Kiaa1671, Uncharacterized protein KIAA1671, Mus musculus

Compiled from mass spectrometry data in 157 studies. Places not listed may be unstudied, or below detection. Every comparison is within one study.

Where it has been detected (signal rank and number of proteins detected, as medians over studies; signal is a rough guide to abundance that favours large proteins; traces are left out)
hippocampal CA pyramidal cell layer: no. 59 of 3800 (1 study)
dentate gyrus granule cell layer: no. 110 of 3700 (1 study)
circle of Willis: no. 130 of 4000 (1 study)
AML12 cells: no. 140 of 3700 (1 study)
Pfa1 cells: no. 150 of 4100 (1 study)
GT1-7 cells: no. 190 of 4200 (1 study)
iKras PDAC cells: no. 550 of 5100 (1 study)
spermatogonia: no. 700 of 7300 (1 study)
aortic root: no. 530 of 2400 (1 study)
spermatocytes: no. 930 of 7000 (1 study)
cortico-hippocampal neurons: no. 810 of 3800 (1 study)
mammary tumor cells: no. 720 of 2700 (1 study)
striatum: no. 1100 of 4700 (5 studies, 370 to 3500)
superior mesenteric artery: no. 810 of 2400 (1 study)
BV-2 cells: no. 1600 of 8100 (1 study)
glomerular endothelial cells: no. 1300 of 4000 (1 study)
cecum: no. 1300 of 4200 (1 study)
olfactory bulb: no. 1300 of 3600 (1 study)
kidney medullary cells: no. 1400 of 4200 (1 study)
aorta: no. 1500 of 4400 (3 studies, 1200 to 2400)
Pfa1 embryonic fibroblasts: no. 1200 of 2800 (1 study)
primary myoblasts: no. 1500 of 4100 (1 study)
hippocampus: no. 1700 of 4400 (24 studies, middle half 900 to 2200)
calvarial osteoblasts: no. 1800 of 4800 (1 study)
intestinal epithelial cells: no. 2300 of 7300 (1 study)
colon epithelial cells: no. 2100 of 5800 (2 studies, 730 to 3500)
round spermatids: no. 2400 of 7000 (1 study)
cerebral cortex: no. 2200 of 5600 (8 studies, middle half 1000 to 3000)
mIMCD3 cells: no. 2300 of 5400 (1 study)
dentate gyrus: no. 2200 of 4700 (1 study)
lung: no. 2200 of 4400 (6 studies, 360 to 5700)
colon: no. 3300 of 9400 (2 studies, 530 to 6100)
embryonic fibroblasts: no. 2900 of 6700 (11 studies, middle half 2100 to 3400)
brain: no. 2700 of 5800 (21 studies, middle half 650 to 3900)
podocytes: no. 3200 of 7400 (1 study)
diaphragm: no. 3000 of 6100 (1 study)
neural retina: no. 3200 of 6200 (2 studies, 2600 to 3700)
tenocytes: no. 3200 of 6200 (1 study)
lung tumor: no. 2800 of 4400 (1 study)
thoracic aorta: no. 3800 of 7900 (1 study)
liver: no. 3400 of 6400 (22 studies, middle half 2700 to 4400)
frontal cortex: no. 2800 of 4200 (1 study)
muscle stem cells: no. 3600 of 6900 (1 study)
skeletal muscle: no. 3900 of 7500 (2 studies, 2600 to 5200)
heart: no. 3700 of 6500 (2 studies, 2700 to 4600)
cardiac outflow tract: no. 3700 of 6200 (1 study)
prefrontal cortex: no. 3300 of 5100 (3 studies, 980 to 3700)
CD8+ T cells: no. 4200 of 7700 (1 study)
bone marrow-derived macrophages: no. 4000 of 6400 (2 studies, 3000 to 4900)
testis: no. 4200 of 7200 (1 study)
hippocampal neurons: no. 4500 of 8000 (1 study)
brain endothelial cells: no. 4400 of 6400 (2 studies, 3900 to 4900)
hippocampal graft (Homo sapiens with Mus musculus): no. 5100 of 7600 (1 study)
kidney: no. 6300 of 11000 (1 study)
subcutaneous adipose tissue: no. 6000 of 8700 (1 study)
visceral adipose tissue: no. 6000 of 8700 (1 study)
glomeruli: no. 6500 of 9700 (1 study)

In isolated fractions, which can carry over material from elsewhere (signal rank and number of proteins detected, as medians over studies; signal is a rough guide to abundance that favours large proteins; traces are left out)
cerebellum, synaptic membranes: no. 350 of 3000 (1 study)
GT1-7 cells, light organelle pellet: no. 410 of 3500 (1 study)
bone marrow-derived macrophages, phagosomes: no. 370 of 2100 (1 study)
synaptosomes: no. 570 of 3000 (1 study)
prefrontal cortex, synaptic membranes: no. 660 of 3100 (1 study)
hippocampus, synaptic membranes: no. 760 of 2900 (1 study)
cerebral cortex, synaptoneurosomes: no. 2600 of 8600 (1 study)

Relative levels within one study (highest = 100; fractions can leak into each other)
glomerular endothelial cells 100
brain 100, liver 70, kidney 40

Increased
4 weeks vs 1 week of age, in brain of C57BL/6J mice: 2.9× (n=9)
SGC-0946 vs DMSO, in mouse CD8 T cells activated and expanded in culture for 8 days: 4.1× (n=4)
wild-type C. rodentium-attached cells (6 dpi) vs uninfected, in EpCAM+ colonic epithelial cells sorted from distal colon of C57BL/6 mice: 3× (n=3)
CRM12 C. rodentium-attached cells (6 dpi) vs uninfected, in EpCAM+ colonic epithelial cells sorted from distal colon of C57BL/6 mice: 2.8× (n=3)
C. rodentium-attached vs non-attached cells, wild-type infection at 6 dpi, in EpCAM+ colonic epithelial cells sorted from distal colon of C57BL/6 mice: 1.9× (n=3)
C. rodentium-attached vs non-attached cells, CRM12 infection at 6 dpi, in EpCAM+ colonic epithelial cells sorted from distal colon of C57BL/6 mice: 2.1× (n=3)
4 weeks vs 1 week of age, in liver of C57BL/6J mice: 1.8× (n=10)
hypoxia vs normoxia, wild type, in murine T cells: 2.3× (n=4)

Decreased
oxaliplatin (50 uM, 48 h) vs vehicle, in cultured dorsal root ganglion explants of adult wild-type mice: 1.5× (n=4)
CYLD-deficient vs wild-type, day 4 of reprogramming, in mouse embryonic fibroblasts and early iPSC colonies during reprogramming with Yamanaka factors: 1.5× (n=3)
day 3 vs day 0 of reprogramming, wild-type, in mouse embryonic fibroblasts and early iPSC colonies during reprogramming with Yamanaka factors: 2× (n=3)
day 3 vs day 0 of reprogramming, CYLD-deficient, in mouse embryonic fibroblasts and early iPSC colonies during reprogramming with Yamanaka factors: 2× (n=3)
hepatocyte-specific Atg7 knockout vs control, in cytoplasmic fraction of livers from 3-month-old C57BL/6 mice: 2×
Neisseria OMVs (50 µg/mL, 24 h) vs PBS, in mouse macrophages in culture: 2.1× (n=3)
osmotic stress (sucrose 450 mosm/L, 24 h) vs control medium, both Bpgm knockdown, in mouse embryonic fibroblast (MEF) cells: 4.5× (n=5)
Erk1 R84H vs wild-type Erk1, day 1, in NIH3T3 mouse fibroblast stable clones expressing human Erk1: 3.1× (n=3)
Erk1 R84H vs wild-type Erk1, day 3, in NIH3T3 mouse fibroblast stable clones expressing human Erk1: 3.2× (n=3)
zygotene vs leptotene spermatocytes, in sorted male germ cells from mouse testis: 1.6× (n=3)

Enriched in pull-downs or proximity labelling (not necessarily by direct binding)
APEX2-CDK3 proximity labeling vs control AAV, in biotin-phenol proximity-labeled streptavidin pull-downs from AAV-infected primary mouse cortical neurons: 5.2× (n=3)

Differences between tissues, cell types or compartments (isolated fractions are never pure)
cerebellum vs hippocampus, males, in Mus musculus synaptic membranes: 2.1× higher (n=4)
hippocampus vs cerebral cortex, in Mus musculus: 2.1× higher (n=16)
kidney vs brain, in Mus musculus: 2.6× lower (n=2)
liver vs brain, in Mus musculus: 1.4× lower (n=2)
mesangial cells vs endothelial cells, in Mus musculus: quantified only in endothelial (n=5)
podocytes vs endothelial cells, in Mus musculus: quantified only in endothelial (n=5)

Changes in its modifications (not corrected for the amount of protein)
S173 phosphorylation (Q8BRV5): pilocarpine-induced status epilepticus vs mock treatment, both 4 h after, diazepam given to both, in hippocampus of adult male C57BL/6N mice: 1.6× lower (n=4)
S179 phosphorylation (Q8BRV5): TrkC D240A;D242A knock-in vs wild type, in cortex of 4-6 week-old mice: 2.1× lower (n=4)
S179 phosphorylation (Q8BRV5): HBSS starvation (1 h) vs fed DMEM, in ULK1-re-expressing cells, in ULK1/ULK2 double knockout mouse embryonic fibroblasts: 2.5× lower (n=5)
S194 phosphorylation (Q8BRV5): TrkC D240A;D242A knock-in vs wild type, in hippocampus of 4-week-old mice: 1.3× lower (n=4)
S205 phosphorylation (Q8BRV5): Fgfr2 lacking exon 18 overexpression vs GFP, in mouse NMuMG mammary epithelial cells stably expressing the indicated construct: 1.9× lower (n=4)
S205 phosphorylation (Q8BRV5): Fgfr2 lacking exon 18 vs full-length Fgfr2, in mouse NMuMG mammary epithelial cells stably expressing the indicated construct: 1.6× lower (n=4)
S205 phosphorylation (Q8BRV5): Fgfr2 lacking exon 18 fused to Bicc1 vs full-length Fgfr2 fused to Bicc1, in mouse NMuMG mammary epithelial cells stably expressing the indicated construct: 1.6× lower (n=3)
S259 and/or S262 phosphorylation (Q8BRV5): 450 mOsm/l medium vs 350 mOsm/l control, both at 37 °C, in quiescent primary lung fibroblasts from mice, grown to confluence in culture: 1.7× lower (n=2)
S259 and/or S262 phosphorylation (Q8BRV5): 32 °C vs 37 °C, both in 350 mOsm/l medium, in quiescent primary lung fibroblasts from mice, grown to confluence in culture: 1.6× lower (n=2)
S302 phosphorylation (Q8BRV5): 32 °C vs 37 °C, both in 350 mOsm/l medium, in quiescent primary lung fibroblasts from mice, grown to confluence in culture: 1.5× higher (n=2)
S302 phosphorylation (Q8BRV5): Fgfr2 lacking exon 18 overexpression vs GFP, in mouse NMuMG mammary epithelial cells stably expressing the indicated construct: 2.1× lower (n=4)
S302 phosphorylation (Q8BRV5): Fgfr2 lacking exon 18 vs full-length Fgfr2, in mouse NMuMG mammary epithelial cells stably expressing the indicated construct: 1.7× lower (n=4)
S302 phosphorylation (Q8BRV5): Fgfr2 lacking exon 18 fused to Bicc1 vs full-length Fgfr2 fused to Bicc1, in mouse NMuMG mammary epithelial cells stably expressing the indicated construct: 2.5× lower (n=3)
S62 phosphorylation (Q8BRV5): full-length Fgfr2 overexpression vs GFP, in mouse NMuMG mammary epithelial cells stably expressing the indicated construct: 1.7× lower (n=4)
T188 phosphorylation (Q8BRV5): pilocarpine-induced status epilepticus vs mock treatment, both 4 h after, diazepam given to both, in hippocampus of adult male C57BL/6N mice: 1.3× higher (n=4)
T254 phosphorylation (Q8BRV5): 32 °C vs 37 °C, both in 350 mOsm/l medium, in quiescent primary lung fibroblasts from mice, grown to confluence in culture: 1.5× higher (n=2)